**Prp31 U4/U6 small nuclear ribonucleoprotein Prp31, Drosophila melanogaster [Q9VUM1]**

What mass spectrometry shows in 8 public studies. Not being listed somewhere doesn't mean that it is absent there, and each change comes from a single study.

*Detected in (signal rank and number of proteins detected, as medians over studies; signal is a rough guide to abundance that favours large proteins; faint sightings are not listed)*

- S2R+ cells [rank 1700 of 4200 (1 study)]
- larva [rank 2800 of 5000 (1 study)]
- head [rank 3200 of 5800 (2 studies, 3000 to 3400)]
- prepupa [rank 3600 of 6900 (1 study)]

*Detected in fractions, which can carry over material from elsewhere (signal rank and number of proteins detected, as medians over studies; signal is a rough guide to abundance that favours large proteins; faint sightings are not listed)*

- embryo, nucleus [rank 560 of 3600 (1 study)]
- Kc167 cells, nucleus [rank 830 of 3600 (1 study)]

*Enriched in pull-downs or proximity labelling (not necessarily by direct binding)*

- formaldehyde crosslinked vs non-crosslinked — oligo-dT polyA+ RNA pull-downs from Drosophila S2 cells — 5.2x (n=3)
- hangover-GFP anti-GFP IP vs untagged control anti-GFP IP — nuclear extracts of Drosophila S2 cells — 2.8x (n=3)